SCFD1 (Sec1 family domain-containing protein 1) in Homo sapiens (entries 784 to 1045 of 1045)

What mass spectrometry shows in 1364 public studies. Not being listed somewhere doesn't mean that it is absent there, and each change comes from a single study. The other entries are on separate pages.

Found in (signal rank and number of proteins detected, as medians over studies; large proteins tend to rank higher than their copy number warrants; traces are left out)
KCNR cells | no. 3300 of 8700 (1 study)
intrahepatic cholangiocarcinoma cell lines | no. 1800 of 2700 (1 study)
melanoma | no. 3000 of 7300 (3 studies, 1500 to 4400)
ECRF24 cells | no. 2100 of 3300 (1 study)
transplanted colon organoids | no. 2500 of 4700 (1 study)
metastatic pancreatic ductal adenocarcinoma tumor | no. 3000 of 7000 (1 study)
HEL cells | no. 2700 of 5500 (1 study)
myocardium | no. 1900 of 2800 (1 study)
WPMY-1 cells | no. 2000 of 3100 (1 study)
pelvis bone marrow | no. 2700 of 5500 (1 study)
meninges | no. 2100 of 3100 (1 study)
pelvis | no. 2800 of 5400 (1 study)
Purkinje cells | no. 2200 of 3400 (1 study)
limbal epithelial stem cells | no. 2400 of 4100 (1 study)
olfactory mucosa | no. 2200 of 3300 (1 study)
skull | no. 2700 of 5100 (1 study)
vertebra bone marrow | no. 2800 of 5400 (1 study)
CaOV3 cells | no. 2700 of 5000 (1 study)
aortic smooth muscle cells | no. 2800 of 5300 (1 study)
EBC-1 cells | no. 3300 of 7100 (1 study)
brainstem | no. 2500 of 4000 (1 study)
cardiac microtissue | no. 2300 of 3300 (1 study)
intracellular in epithelial cells (Pseudomonas aeruginosa with Homo sapiens) | no. 2600 of 4200 (1 study)
aortic valve | no. 2600 of 3800 (1 study)
HCT-15 cells | no. 3300 of 5900 (2 studies, 2500 to 4000)
thoracic aorta | no. 3800 of 6800 (1 study)
IGROV1 cells | no. 3400 of 5200 (1 study)
mammary xenograft tumor (Homo sapiens with Mus musculus) | no. 5000 of 8100 (1 study)

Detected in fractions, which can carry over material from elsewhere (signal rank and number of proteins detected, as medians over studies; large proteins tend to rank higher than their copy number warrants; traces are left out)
HEK293T cells, REEP5-positive ER membrane vesicles | no. 160 of 3700 (1 study)
Huh7 cells, cytoplasm | no. 260 of 5700 (1 study)
fibroblasts, organelles | no. 330 of 6700 (1 study)
fibroblasts, organelles (Homo sapiens with Murine respirovirus) | no. 340 of 6700 (1 study)
HEK293T cells, SEC61b-positive ER membrane vesicles | no. 190 of 1700 (1 study)
HEK293 cells, nucleoplasm | no. 360 of 4000 (1 study)
K562 cells, lysosomes | no. 350 of 3700 (1 study)
HepG2 cells, mitochondria | no. 280 of 1700 (1 study)
NCI-H358 cells in decellularized lung scaffold, extracellular matrix extract (Homo sapiens with Rattus norvegicus) | no. 370 of 3000 (1 study)
retinal pigment epithelium, mitochondria-enriched fraction | no. 440 of 4100 (1 study)
PC-3 cells, membranes | no. 490 of 4600 (1 study)
rhabdomyosarcoma cells, membranes | no. 540 of 4500 (1 study)
K562 cells, lysosomal insoluble fraction | no. 490 of 3600 (1 study)
MDA-MB-231 cells, sheddome supernatant | no. 420 of 2100 (1 study)
foreskin fibroblasts, cytoplasm | no. 720 of 5900 (1 study)
virions (Zaire ebolavirus with Homo sapiens) | no. 550 of 3300 (1 study)
pancreatic cancer cell lines, nucleus | no. 510 of 2800 (1 study)
fibroblasts, nucleus | no. 830 of 6600 (1 study)
U2OS cells, mitochondria | no. 470 of 2100 (1 study)
fibroblasts, nucleus (Homo sapiens with Murine respirovirus) | no. 850 of 6600 (1 study)
Huh7 cells, culture medium | no. 390 of 1400 (1 study)
NB-EBC1 cells, plasma membrane | no. 760 of 5000 (1 study)
HEK293T cells, microsomes | no. 870 of 6400 (1 study)
HEK293T cells, gel filtration complex fractions | no. 440 of 1500 (1 study)
K562 cells, NP-40-soluble fraction | no. 830 of 5400 (1 study)
HEK293F cells, microsomes | no. 680 of 3500 (1 study)
fetal cortex cerebroids, insoluble extracellular matrix fraction | no. 590 of 2500 (1 study)
K562 cells, mitochondria | no. 710 of 3100 (1 study)
HEK293T cells, FUS droplets | no. 620 of 2400 (1 study)
LNCaP cells, extracellular vesicles | no. 790 of 3800 (1 study)
trophectoderm stem cells, nanovesicles | no. 590 of 2100 (1 study)
fetal cortex cerebroids, soluble ECM fraction | no. 700 of 2800 (1 study)
HEK293T cells, lysosomes | no. 680 of 2600 (1 study)
HCT116 cells, membranes | no. 820 of 3800 (1 study)
HCT116 cells, cytoplasm | no. 700 of 2700 (1 study)
HEK293T cells, extracellular vesicles | no. 880 of 4200 (1 study)
HBEC34-KT cells, culture medium | no. 970 of 5000 (1 study)
HEK293 cells, mitochondria | no. 1000 of 5600 (4 studies, 620 to 1400)
angular gyrus, sarkosyl-insoluble fraction | no. 1200 of 7500 (1 study)
liver, microsomes | no. 850 of 3800 (1 study)
RPE1 cells, chromatin | no. 960 of 4600 (1 study)
HEK293T cells, mitochondria | no. 740 of 2700 (1 study)
MRC-5 cells, membranes | no. 750 of 2800 (1 study)
engineered vascular tissue, soluble extract | no. 1300 of 8100 (1 study)
NCI-H358 tumoroids, extracellular matrix extract | no. 750 of 2500 (1 study)
P493-6 cells, membranes | no. 780 of 2700 (1 study)
engineered vascular tissue, ECM-enriched extract (guanidine) | no. 1300 of 7800 (1 study)
K562 cells, mitochondria insoluble fraction | no. 780 of 2700 (1 study)
U2OS cells, mitochondrial membranes | no. 940 of 3600 (1 study)
foreskin fibroblasts, nucleus | no. 1000 of 4500 (1 study)
IMR-90 cells, insoluble fraction | no. 1300 of 7300 (1 study)
naive pluripotent stem cells, chromatin | no. 1200 of 5600 (1 study)
neuroblastoma xenograft, plasma membrane | no. 1100 of 4300 (1 study)
lung cancer cell lines, culture medium | no. 1100 of 4100 (1 study)
NLF cells, plasma membrane | no. 1100 of 4300 (1 study)
induced pluripotent stem cells, mitochondria-enriched membranes | no. 990 of 3300 (1 study)
spinal cord, synaptoneurosomes | no. 1300 of 5500 (1 study)
NGP cells, plasma membrane | no. 1300 of 5500 (1 study)
HEK293 cells, soluble fraction | no. 1100 of 4200 (1 study)
pancreatic cancer cell lines, culture medium | no. 1100 of 4100 (1 study)
SK-N-AS cells, plasma membrane | no. 1200 of 4400 (1 study)
MDA-MB-231 cells, nucleus | no. 1200 of 4600 (1 study)
IMR-5 cells, plasma membrane | no. 1200 of 4500 (1 study)
cerebral cortex, microvessels | no. 1500 of 6100 (1 study)
SK-N-BE(2)-C cells, plasma membrane | no. 1300 of 4900 (1 study)
metastatic melanoma tissue, extracellular vesicles | no. 1600 of 6000 (1 study)
NBL-S cells, plasma membrane | no. 1400 of 4800 (1 study)

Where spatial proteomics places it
cytoplasm | MRC-5 cells, fibroblasts
endoplasmic reticulum | SGBS adipocytes, iNeurons, A549 cells

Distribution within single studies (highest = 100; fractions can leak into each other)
thyroid cancer cells 100, upper aerodigestive tract cancer cell lines 78, ovary cancer cell lines 72, pleura cancer cell lines 69, down to autonomic ganglia cancer cell lines 31
hCMEC/D3 cells crude membranes 100, hCMEC/D3 cells plasma membrane 84, HBMEC/ciB cells crude membranes 47, HBMEC/ciB cells plasma membrane 34
HCC70 cells 100, HCC1937 cells 95, SK-BR-3 cells 84, HCC1954 cells 80, down to HCC1569 cells 53
HCC1937 cells 100, SUM185PE cells 89, MDA-MB-453 cells 81, MDA-MB-231 cells 78, down to HCC2157 cells 46
hepatocytes 100, hepatic stellate cells 93, liver sinusoidal endothelial cells 60, Kupffer cells 39
SET-2 cells 100, Mono-Mac-6 cells 100, Kasumi-1 cells 98, MM6 cells 86, down to PLB-985 cells 34
RPMI-7951 cells 100, A375 cells 61, G-361 cells 59, SH-4 cells 53, down to SK-MEL-1 cells 41
SK-BR-3 cells membranes 100, PNT2 cells membranes 98, Caco-2 cells membranes 21
fractions of trophectoderm stem cells: nanovesicles 100, whole 91, extracellular vesicles 21
Huh7 cells 100, HepG2 cells 56, SNU-387 cells 32, HuH-1 cells 32, down to PH5CH hepatocytes 15
SW1990 cells 100, HPAC cells 88, AsPC-1 cells 66, Panc 10.05 cells 66, down to PANC-1 cells 40
Huh7 cells 100, HepG2 cells 56, SNU-387 cells 32, HuH-1 cells 32, down to PH5CH cells 15
astrocytes 100, GIN28 cells 83, GIN8 cells 61, GIN31 cells 38
KURAMOCHI cells 100, CaOV3 cells 53, JHOC-5 cells 46, A2780 cells 40, down to NIH:OVCAR-3 cells 25
bone marrow reticulocytes 100, reticulocytes 59, red blood cells 40
MOLM-16 cells 100, K562 cells 53, NOMO-1 cells 47
fractions of HEK293T cells: REEP5-positive ER membrane vesicles 100, microsomes 16, whole 5
fractions of HEK293T cells: SEC61b-positive ER membrane vesicles 100, microsomes 23, whole 9
fractions of MDA-MB-231 cells: small extracellular vesicles 100, large extracellular vesicles 65, blebbisomes 48, motile vesicles 41

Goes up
ITM2B knockdown vs control [migrasomes purified from human 786-O renal carcinoma cells]: 1.7x (n=3)
CR-1-31-B (10 nM, 36 h) vs DMSO [human A375 melanoma cells]: 1.5x (n=4)
ulcerative colitis affected area vs control [ascending colon biopsies from pediatric patients]: 2.3x (n=30)
ulcerative colitis affected area vs non-affected area [ascending colon biopsies from pediatric patients]: 4x (n=9)
bone marrow (immature) reticulocytes vs circulating reticulocytes [human bone marrow reticulocytes vs human circulating reticulocytes isolated from peripheral blood]: 1.6x (n=4)
FBL knockdown vs scrambled control, 48 h [cultured human cells]: 1.7x (n=3)
FBL knockdown vs scrambled control, 96 h [cultured human cells]: 2.3x (n=3)
NAA30 knockout vs wild type [human HAP1 cells]: 2.9x (n=4)
NAA35 knockout vs wild type [human HAP1 cells]: 2.6x (n=4)
NAA38 knockout vs wild type [human HAP1 cells]: 2.9x (n=4)
MG132 vs DMSO in cysteine-free medium [human HEK293T cells]: 1.9x (n=4)
day 11 vs day 7 of culture [human hematopoietic stem cells cultured ex vivo]: 1.8x (n=4)
day 12 of hepatogenic differentiation vs day 0 undifferentiated [human induced pluripotent stem cells undergoing hepatogenic differentiation]: 1.5x (n=4)
50 µM mitragynine (24 h) vs DMSO vehicle [human HT-29 colorectal adenocarcinoma cells]: 1.7x (n=5)
ionizing radiation-induced senescence vs proliferating cells [human hTERT RPE-1 retinal pigment epithelial cells]: 1.5x (n=4)
5 uM alpha-amanitin (24 h) vs DMSO control [secretome (conditioned medium) of human Huh-7 cells]: 1.4x (n=2)
ATG12 knockout vs wild type [day-12 induced neurons derived from human H9 embryonic stem cells]: 1.3x (n=3)
ATG12 knockout vs wild type [human H9 embryonic stem cell-derived induced neurons at day 20 of differentiation]: 1.4x (n=4)
TNFα and IL-1β stimulation (14 days) vs unstimulated [small extracellular vesicles from the supernatant of human iPSC-derived astrocytes]: 1.7x (n=5)
day 60 vs day 5 of maturation, wild type [human iPSC-derived cardiomyocytes]: 3.5x (n=3)
day 7 of differentiation vs day 0 iPSCs [human Ff-I01 iPSCs differentiated into hepatocyte-like cells in 2D culture]: 1.3x (n=3)
day 11 of differentiation vs day 0 iPSCs [human Ff-I01 iPSCs differentiated into hepatocyte-like cells in 2D culture]: 1.3x (n=3)
day 13 of differentiation vs day 0 iPSCs [human Ff-I01 iPSCs differentiated into hepatocyte-like cells in 2D culture]: 1.8x (n=3)
day 17 of differentiation vs day 0 iPSCs [human Ff-I01 iPSCs differentiated into hepatocyte-like cells in 2D culture]: 3x (n=2)
day 21 of differentiation vs day 0 iPSCs [human Ff-I01 iPSCs differentiated into hepatocyte-like cells in 2D culture]: 2.2x (n=3)
ATP6V1E1 knockdown vs non-targeting control [lysosomes isolated by Lyso-IP from human K562 CRISPRi cells (total lysosomal extract)]: 1.6x (n=3)
differentiation day 4 (96 h) vs proliferating myoblasts (day -1) [immortalized human KM155C25 skeletal muscle satellite cells]: 1.3x (n=3)
hepatocellular carcinoma vs intrahepatic cholangiocarcinoma on normal liver [fresh-frozen tumour tissue from patients with liver or bile duct cancers]: 1.7x (n=6)
M1 macrophages vs monocytes [monocyte-derived myeloid cells from healthy human blood donors vs monocytes from healthy human blood donors]: 2.1x (n=3)
TGF-β1 (10 days) vs untreated [human MCF10A cells]: 1.4x (n=2)
STARD7 shRNA knockdown vs control shRNA [human MCF7 breast cancer cells]: 2.2x (n=3)
long-term estrogen-deprived (LTED) vs parental, both serum-starved and unstimulated [human MCF7 breast cancer cells]: 1.6x (n=3)
long-term estrogen-deprived (LTED) cells in their own estrogen-free medium vs parental cells in normal medium [human MCF7 breast cancer cells]: 1.6x (n=3)
long-term estrogen deprivation vs parental regular medium [human MCF7 breast cancer cells]: 1.7x (n=3)
palbociclib (7 days) vs DMSO, in serum-containing medium [human MDA-MB-231 breast cancer cells]: 1.3x (n=2)
palbociclib (7 days) vs DMSO, serum-free medium for the last 24 h [human MDA-MB-231 breast cancer cells]: 1.4x (n=3)
palbociclib (7 days) vs DMSO [serum-free culture medium of human MDA-MB-231 breast cancer cells]: 1.7x (n=3)
MDA-MB-231 triple-negative breast cancer cells vs non-tumorigenic MCF-10A cells [human MDA-MB-231 breast cancer cells vs human MCF-10A breast epithelial cells]: 1.8x (n=9)
Plasmax vs DMEM culture medium [human MDA-MB-231BR breast cancer cells]: quantified only in Plasmax (n=3)
100 nM crenolanib vs DMSO control [extracellular vesicles secreted by human MOLM-14 acute myeloid leukemia cells]: 1.3x (n=3)
doxycycline-induced CDS2 knockout vs DMSO vehicle [human OMM2.5 uveal melanoma cells expressing Cas9 with a doxycycline-inducible CDS2 sgRNA]: 1.4x (n=3)
5 uM brequinar (7 days) vs DMSO [human PaTu-8902 pancreatic cancer cells]: 1.3x (n=3)
day 18 vs day 0 of neuronal induction, 2D culture [human ReNcell neural stem cells differentiated into neurons]: 1.4x (n=2)
oxaliplatin vs untreated, both with scramble siRNA [human SW620 colorectal cancer cells]: 2x (n=3)
SW620 vs SW480 cells [human SW620 colorectal adenocarcinoma cells vs human SW480 colorectal adenocarcinoma cells]: 1.5x (n=3)
TNF plus cycloheximide (24 h) vs before treatment [culture supernatant of human THP-1 cells]: 1.6x (n=4)
etoposide-resistant WERI-ETOR vs parental WERI-RB1 [human WERI-RB1 retinoblastoma cells]: 1.8x (n=5)

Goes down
interferon alpha (500 U/mL, 16 h) vs untreated, in eGFP-expressing cells [human A549 cells with doxycycline-induced expression of a V5-tagged protein]: 1.5x (n=3)
3D culture vs 2D adherent culture, control shGFP cells [human A673 Ewing sarcoma cells]: 1.4x (n=3)
term vs second trimester gestation [extracellular vesicles isolated from human amniotic fluid]: 1.5x (n=6)
SARS-CoV-2 infection vs mock [primary human brain astrocytes cultured from healthy cortical tissue]: 1.3x (n=3)
24 h after induction vs uninduced, both DMSO vehicle [chromatin fraction of human BLaER1 cells]: 1.9x (n=3)
Plasmax vs EMEM culture medium [human CRL-1620 brain cancer cells]: 2x (n=3)
3D bioreactor vs 2D plate culture, supermeres [conditioned medium of human DiFi colorectal cancer cells]: quantified only in Supermere 2D (n=3)
neoplastic parenchyma vs histologically healthy acinar parenchyma [microdissected parenchymal regions of pancreas from pancreatic ductal adenocarcinoma patients]: 2.3x (n=9)
cerebral amyloid angiopathy vs non-demented controls (Braak 0-3) [frontal cortex tissue homogenates from human donors]: 2x (n=5)
TSPAN2 overexpression vs CD63 overexpression [extracellular vesicles from human HEK-293T cells]: quantified only in CD63 (n=3)
iPSC 201B7 vs parental dermal fibroblasts [human induced pluripotent stem cells 201B7 vs human dermal fibroblasts HDF1388 in culture]: 1.8x (n=3)
acinar cell carcinoma vs normal [formalin-fixed paraffin-embedded pancreas tissue from people]: 2.1x (n=9)
pancreatoblastoma vs normal [formalin-fixed paraffin-embedded pancreas tissue from people]: 3.5x (n=9)
pancreatic ductal adenocarcinoma vs normal [formalin-fixed paraffin-embedded pancreas tissue from people]: 2.5x (n=9)
pancreatoblastoma vs acinar cell carcinoma [formalin-fixed paraffin-embedded pancreas tissue from people]: 1.7x (n=10)
FLCN knockout vs FLCN wild-type [human RPTEC/TERT1 renal proximal tubular epithelial cells]: 1.7x (n=3)
periprosthetic joint infection vs non-infectious arthroplasty failure [sonicate fluid from arthroplasty components removed at revision surgery from people]: 1.9x (n=24)
20 nm ammonium gold nanoparticles (15 µg/mL, 24 h) vs untreated [undifferentiated human THP-1 monocytic cells]: 1.6x (n=3)
reconditioning with whole blood vs decellularized [tissue-engineered human veins]: 1.5x (n=15)

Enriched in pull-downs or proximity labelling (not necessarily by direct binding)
CAR-BirA BioID vs control construct [streptavidin pull-downs from human 16HBE bronchial epithelial cells]: 5.8x (n=4)
FLAG-PLIN5 pull-down vs FLAG-β-Gal pull-down [anti-FLAG pull-downs from human AC16 cardiomyocytes]: quantified only in PLIN5 wt IP (n=3)
FLAG-PLIN5(Δ461-463) pull-down vs FLAG-β-Gal pull-down [anti-FLAG pull-downs from human AC16 cardiomyocytes]: quantified only in PLIN5 Δ461-463 IP (n=3)
TurboID-KCNK3 pull-down vs YFP or empty-vector control [streptavidin pull-downs of biotinylated proteins from human cells expressing TurboID constructs]: 2.4x (n=4)
TXNDC15-GFP pull-down vs control IP [GFP pull-downs from human cultured epithelial cells]: 28x (n=2)
mEGFP-STXBP5 VAMP-like domain pull-down vs mEGFP alone [GFP-nanobody pull-downs from human endothelial cells expressing mEGFP-tagged proteins]: quantified only in VLD pull-down (n=3)
CD47 pull-down vs control vector [anti-HA pull-downs from human glioblastoma cells]: 13x (n=3)
HA lysosome IP vs FLAG control IP, both DMSO-treated [lysosome immunoprecipitates (LysoIP, HA-tagged) from patient-derived glioblastoma stem-like cells vs FLAG-tag control immunoprecipitates from patient-derived glioblastoma stem-like cells]: 2.5x (n=4)
anti-PDZD8 immunoprecipitation vs no-antibody control [immunoprecipitates from DSP-crosslinked human HCT116 cells]: 4.4x (n=3)
anti-Protrudin immunoprecipitation vs no-antibody control [immunoprecipitates from DSP-crosslinked human HCT116 cells]: 9.9x (n=3)
wild-type Sec61b pull-down vs control pull-down [Sec61b pull-downs from human HEK293 cells]: 6.5x (n=2)
wild-type Sec61b pull-down with ER stress-inducing drug vs control pull-down [Sec61b pull-downs from human HEK293 cells]: 6.6x (n=2)
Kir2.1 Δ314-315 mutant BioID vs transmembrane control BioID [BirA*-FLAG bait BioID streptavidin pull-downs from human Flp-In T-REx 293 cells]: 5.8x (n=3)
GFP-FIP200 pull-down vs GFP alone, complete medium [GFP-Trap pull-downs from doxycycline-induced human Flp-In T-REx 293 cells]: 4.4x (n=3)
GFP-FIP200 pull-down vs GFP alone, EBSS starvation for 2 h [GFP-Trap pull-downs from doxycycline-induced human Flp-In T-REx 293 cells]: 5.6x (n=3)
ubiquitin pull-down vs empty beads [Strep-Tactin pull-downs from human HEK293T cell lysate]: quantified only in ubiquitin (n=3)
Strep-tagged ubiquitin pull-down vs empty beads [Strep-Tactin pull-downs from human HEK293T whole cell extract]: 15x (n=3)
TMEM192-3xHA vs TMEM192-2xFLAG IP, in TECPR2 mutant cells [lysosome immunoprecipitations from human 293T cells expressing tagged TMEM192]: 2.9x (n=4)
FLAG-USP19 pull-down vs FLAG-MXRA8 pull-down [anti-FLAG pull-downs from human HEK293T cells]: 2.2x (n=4)
AIFM1-HA pull-down vs mock [anti-HA pull-downs from human HEK293T AIFM1 knockout cells]: quantified only in AIFM1-HA (n=4)
PLD3-FLAG pull-down vs untagged PLD3 control [anti-FLAG pull-downs from human HEK293T cells co-expressing PLD3 and FICD]: 23x (n=3)
FICD-FLAG pull-down vs untagged FICD control [anti-FLAG pull-downs from human HEK293T cells co-expressing FICD and PLD3]: 3x (n=3)
TurboID-TMEM120A vs TurboID-NES [streptavidin pull-downs from ER membrane fractions of human HEK293T cells treated with oleic acid]: 6x (n=3)
wild-type SGTA-BioID2 vs Myc-BioID2 [streptavidin pull-downs of biotinylated proteins from SGTA-knockout human HepG2 cells expressing BioID2 fusions]: 7.3x (n=3)
UBL+TPR mutant SGTA-BioID2 vs Myc-BioID2 [streptavidin pull-downs of biotinylated proteins from SGTA-knockout human HepG2 cells expressing BioID2 fusions]: 11x (n=3)
FLAG-BAD pull-down vs empty vector pull-down [anti-FLAG pull-downs from human HKE3 colon cancer cells]: 11x (n=6)
IRE1α-TurboID vs V5-TurboID control, both with DMSO [streptavidin pull-downs of biotinylated proteins from human HMC-1.2 mast cell leukemia cells expressing IRE1α-TurboID vs streptavidin pull-downs of biotinylated proteins from human HMC-1.2 mast cell leukemia cells expressing V5-TurboID]: 20x (n=3)
IRE1α-TurboID vs V5-TurboID control, both with tunicamycin [streptavidin pull-downs of biotinylated proteins from human HMC-1.2 mast cell leukemia cells expressing IRE1α-TurboID vs streptavidin pull-downs of biotinylated proteins from human HMC-1.2 mast cell leukemia cells expressing V5-TurboID]: 14x (n=3)
IRE1β-TurboID vs V5-TurboID control, both with DMSO [streptavidin pull-downs of biotinylated proteins from human HMC-1.2 mast cell leukemia cells expressing IRE1β-TurboID vs streptavidin pull-downs of biotinylated proteins from human HMC-1.2 mast cell leukemia cells expressing V5-TurboID]: 8.7x (n=3)
IRE1β-TurboID vs V5-TurboID control, both with tunicamycin [streptavidin pull-downs of biotinylated proteins from human HMC-1.2 mast cell leukemia cells expressing IRE1β-TurboID vs streptavidin pull-downs of biotinylated proteins from human HMC-1.2 mast cell leukemia cells expressing V5-TurboID]: 6.6x (n=3)
Kv1.3-TurboID fusion pull-down vs non-TurboID control pull-down [streptavidin pull-downs of biotinylated proteins from human Jurkat T cells]: quantified only in Kv1.3-TurboID (n=3)
GFP-TSPN6 pull-down vs GFP alone [anti-GFP pull-downs from human MCF-7 cells overexpressing GFP-tagged proteins vs anti-GFP pull-downs from human MCF-7 cells overexpressing GFP]: quantified only in GFP-TSPN6 (n=4)
IFNAR1-TurboID vs Lyn11-GFP-TurboID, both with IFN-α2 for 20 min [streptavidin pull-downs of biotinylated proteins from human MRC-5/hTERT lung fibroblasts expressing TurboID fusions]: quantified only in IFNAR1 20 min (n=3)
HA-tagged wild-type ClC-5 pull-down vs control pull-down [anti-HA pull-downs from human renal proximal tubule epithelial cells with CLCN5 deleted]: 2.3x (n=3)
NS4A BioID vs negative control [BioID proximity-labelled proteins from human T-REx HEK293 cells]: 3.8x (n=4)
Rab27a-APEX2 pull-down vs NES-APEX2 pull-down [streptavidin pull-downs of biotinylated proteins from human umbilical vein endothelial cells (HUVEC)]: 2.3x (n=3)
Rab3b-APEX2 pull-down vs NES-APEX2 pull-down [streptavidin pull-downs of biotinylated proteins from human umbilical vein endothelial cells (HUVEC)]: 3.4x (n=3)

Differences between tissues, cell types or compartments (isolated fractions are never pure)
P1 subpopulation vs unfractionated bulk sEVs [Homo sapiens cardiac progenitor cells extracellular vesicles]: 2.5x lower (n=4)
P1 vs P2 subpopulation [small extracellular vesicles from human cardiac progenitor cell cultures, SEC-separated]: 2.1x lower (n=4)
membrane/organelle fraction vs cytosol, resting cells [Homo sapiens CD4+ T cells]: 1.9x higher (n=3)
isolated cerebral vessels vs bulk cortical tissue [cortical brain tissue of healthy adult humans]: 1.9x higher (n=4)
nucleus vs cytoplasm in mock-infected cells [Homo sapiens cultured cells]: 4.4x lower (n=4)
supermeres vs extracellular vesicle pellet, 2D culture [conditioned medium of human DiFi colorectal cancer cells]: 6.4x higher (n=3)
exomeres vs extracellular vesicle pellet, 3D culture [conditioned medium of human DiFi colorectal cancer cells]: 4.9x lower (n=3)
supermeres vs extracellular vesicle pellet, 3D culture [conditioned medium of human DiFi colorectal cancer cells]: quantified only in EV pellet 3D (n=3)
fibroblasts vs iPSCs [Homo sapiens]: 1.3x higher (n=3)
HBMEC/ciB vs hCMEC/D3 plasma membrane [Homo sapiens plasma membrane]: 2.3x lower (n=3)
microsomes vs cell lysate [human HEK293T cells expressing cleavable epitope-tagged REEP5]: 2.6x higher (n=3)
microsomes vs cell lysate [human HEK293T cells expressing cleavable epitope-tagged SEC61b]: 2.3x higher (n=3)
HepG2 cells vs PH5CH hepatocytes [Homo sapiens]: 3.7x higher (n=3)
HLE cells vs PH5CH hepatocytes [Homo sapiens]: 1.5x higher (n=3)
HT-29 cells vs iPSCs [Homo sapiens]: 1.3x lower (n=3)
Huh-7 Lunet hepatoma cells vs HEK293 cells [Homo sapiens]: 3.7x higher (n=4)
KURAMOCHI vs OVSAHO cells [Homo sapiens]: 3.3x higher (n=6)
KURAMOCHI vs NIHOVCAR3 cells [Homo sapiens]: 3.9x higher (n=6)
KURAMOCHI vs CAOV3 cells [Homo sapiens]: 1.8x higher (n=6)
liver sinusoidal endothelial cells vs hepatocytes [Homo sapiens]: 1.7x lower (n=3)
MoVes vs small EVs [extracellular vesicles from human MDA-MB-231 breast cancer cells]: 2.3x lower (n=3)
stroma vs tumor epithelium [Homo sapiens]: 1.5x lower (n=15)
RKO cells vs iPSCs [Homo sapiens]: 1.7x lower (n=3)
SCC-25 cells vs HSC-6 cells [Homo sapiens]: 2.2x higher (n=3)
extracellular vesicles vs whole cell lysate [Homo sapiens trophectoderm stem cells]: 4x lower (n=6)

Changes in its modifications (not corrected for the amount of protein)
S303 phosphorylation (Q8WVM8): hypoxia and glucose deprivation vs normoxia and glucose-replete [human 5637 bladder cancer cells]: 2.3x lower (n=3)
S303 phosphorylation (Q8WVM8): SARS-CoV-2 infection (24 h) vs mock [human A549-ACE2 cells]: 1.5x lower (n=3)
S303 phosphorylation (Q8WVM8): CRP-XL (10 µg/ml, 5 min) vs resting [washed blood platelets from healthy adult volunteers]: 1.3x lower (n=5)
S303 phosphorylation (Q8WVM8): orthochromatic stage vs polychromatophilic stage [FACS-sorted erythroid cells from in vitro differentiation of human CD34+ hematopoietic stem and progenitor cells]: 2.3x higher (n=4)
S303 phosphorylation (Q8WVM8): MRTX1257 (72 h) vs DMSO [human NCI-H358 lung cancer cells]: 1.6x higher (n=4)
S303 phosphorylation (Q8WVM8): advanced heart failure vs non-failing control [left ventricle myocardium of adult humans]: 1.7x lower (n=8)
S303 phosphorylation (Q8WVM8): long-term estrogen-deprived (LTED) vs parental, both serum-starved and unstimulated [human MCF7 breast cancer cells]: 4x higher (n=3)
S303 phosphorylation (Q8WVM8): vvDD-IL2 vaccinia virus infection vs mock [human PANC-1 pancreatic carcinoma cells]: 1.5x lower (n=4)
S303 phosphorylation (Q8WVM8): USP7 inhibitor (2 h) vs untreated [human retinal pigment epithelial cells]: 1.5x lower (n=3)
S303 phosphorylation (Q8WVM8): USP7 inhibitor (4 h) vs untreated [human retinal pigment epithelial cells]: 1.7x lower (n=2)
S303 phosphorylation (Q8WVM8): DYRK1B-SFB overexpression (doxycycline, 36 h) vs DYRK1B control line [human RPE1 epithelial cells]: 1.3x lower (n=2)
S303 phosphorylation (Q8WVM8): kinase-dead DYRK1A(K188R)-SFB vs wild-type DYRK1A-SFB overexpression [human RPE-1 retinal pigment epithelial cells]: 1.5x higher (n=4)
S303 phosphorylation (Q8WVM8): 2 µM rosiglitazone vs solvent control [differentiated human SGBS adipocytes at day 12]: 3.5x higher (n=4)
S303 phosphorylation (Q8WVM8): hypoxia and glucose deprivation vs normoxia and glucose-replete [human T24 bladder cancer cells]: 1.6x lower (n=3)
S316 phosphorylation (Q8WVM8): 10% serum (10 min) vs untreated [human ML-1 cells]: 2.2x lower (n=4)
S384 phosphorylation (Q8WVM8): 10% serum (10 min) vs untreated [human cardiac myocytes (HCM) in culture]: 8.5x higher (n=4)
S504 phosphorylation (Q8WVM8): 10% serum (10 min) vs untreated [human HaCaT cells]: 11x higher (n=4)
S504 phosphorylation (Q8WVM8): 10% serum (10 min) vs untreated [human ML-1 cells]: 5.5x higher (n=4)